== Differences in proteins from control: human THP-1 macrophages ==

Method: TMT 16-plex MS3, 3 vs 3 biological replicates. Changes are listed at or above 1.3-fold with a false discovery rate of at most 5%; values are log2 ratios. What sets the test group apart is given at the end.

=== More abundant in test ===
Protein pelota homolog (PELO): +2.0, 3/3 agree; ER lumen protein-retaining receptor 2 (KDELR2): +1.2, 3/3 agree; Hydroxymethylglutaryl-CoA synthase, cytoplasmic (HMGCS1): +0.7, 3/3 agree; Squalene synthase (FDFT1): +0.7, 3/3 agree; Squalene monooxygenase (SQLE): +0.5, 3/3 agree; Isopentenyl-diphosphate Delta-isomerase 1 (IDI1): +0.5, 3/3 agree; Protein transport protein Sec24A (SEC24A): +0.5, 3/3 agree; Apolipoprotein E (APOE): +0.4, 3/3 agree; Superoxide dismutase [Mn], mitochondrial (SOD2): +0.4, 3/3 agree; Diphosphomevalonate decarboxylase (MVD): +0.4, 3/3 agree.

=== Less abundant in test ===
Interleukin-1 beta (IL1B): -1.5, 3/3 agree; Heme oxygenase 1 (HMOX1): -1.4, 3/3 agree; 45 kDa calcium-binding protein (SDF4): -1.4, 3/3 agree; Nicastrin (NCSTN): -1.1, 3/3 agree; Protein kinase C delta type (PRKCD): -0.9, 3/3 agree; Cytochrome c oxidase subunit 6C (COX6C): -0.9, 3/3 agree; Transmembrane protein 205 (TMEM205): -0.9, 3/3 agree; Intermediate conductance calcium-activated potassium channel protein 4 (KCNN4): -0.9, 3/3 agree; Trans-Golgi network integral membrane protein 2 (TGOLN2): -0.9, 3/3 agree; Macrophage scavenger receptor types I and II (MSR1): -0.8, 3/3 agree; Transforming growth factor beta-1 proprotein (TGFB1): -0.8, 3/3 agree; Histone acetyltransferase type B catalytic subunit (HAT1): -0.8, 3/3 agree; Cytochrome c oxidase subunit NDUFA4 (NDUFA4): -0.8, 3/3 agree; DNA-directed RNA polymerase II subunit RPB3 (POLR2C): -0.8, 3/3 agree; Proliferating cell nuclear antigen (PCNA): -0.8, 3/3 agree; DnaJ homolog subfamily C member 1 (DNAJC1): -0.8, 3/3 agree; Deoxyuridine 5'-triphosphate nucleotidohydrolase, mitochondrial (DUT): -0.8, 3/3 agree; Cytochrome c oxidase subunit 7A2, mitochondrial (COX7A2): -0.8, 3/3 agree; Lipoprotein lipase (LPL): -0.7, 3/3 agree; Vesicular integral-membrane protein VIP36 (LMAN2): -0.7, 3/3 agree; Macrophage colony-stimulating factor 1 (CSF1): -0.7, 3/3 agree; DNA-directed RNA polymerase II subunit RPB2 (POLR2B): -0.6, 3/3 agree; Phospholipid-transporting ATPase ABCA1 (ABCA1): -0.6, 3/3 agree; Cytochrome c oxidase subunit 2 (MT-CO2): -0.6, 3/3 agree; Lysosomal acid lipase/cholesteryl ester hydrolase (LIPA): -0.6, 3/3 agree; Liprin-beta-1 (PPFIBP1): -0.6, 3/3 agree.
Endoplasmic reticulum aminopeptidase 1 (ERAP1): -0.6, 3/3 agree; Translation initiation factor eIF2 assembly protein (CDC123): -0.5, 3/3 agree; 5'-3' exonuclease PLD3 (PLD3): -0.5, 3/3 agree; Cytohesin-4 (CYTH4): -0.5, 3/3 agree; V-type proton ATPase subunit S1 (ATP6AP1): -0.5, 3/3 agree; Small ribosomal subunit protein eS28 (RPS28): -0.5, 3/3 agree; HLA class I histocompatibility antigen, A alpha chain (HLA-A): -0.4, 3/3 agree; Transmembrane 9 superfamily member 2 (TM9SF2): -0.4, 3/3 agree; NADH dehydrogenase [ubiquinone] 1 alpha subcomplex subunit 9, mitochondrial (NDUFA9): -0.4, 3/3 agree; Programmed cell death protein 6 (PDCD6): -0.4, 3/3 agree; Palmitoyl-protein thioesterase 1 (PPT1): -0.4, 3/3 agree; Integrin beta-2 (ITGB2): -0.4, 3/3 agree.

The two groups: OPE mixture 1:20,000 vs vehicle. THP-1 macrophages were treated for 48 hours with a household-dust-like mixture of organophosphate esters at a 1:20,000 dilution and compared with vehicle-treated cells. These compounds are used as flame retardants and plasticizers. Cholesterol synthesis in cells is controlled largely by the transcription factor SREBP2, which switches on the mevalonate pathway enzymes when sterol levels are sensed as low.

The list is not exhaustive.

Several mevalonate and sterol synthesis enzymes are higher: HMGCS1, IDI1, MVD, squalene synthase (FDFT1) and squalene monooxygenase (SQLE). This is the signature expected of SREBP2 activation. Proteins that handle cholesterol uptake and efflux, including ABCA1, lysosomal acid lipase, lipoprotein lipase and the scavenger receptor MSR1, are lower, as are the inflammatory and stress proteins IL1B and HMOX1.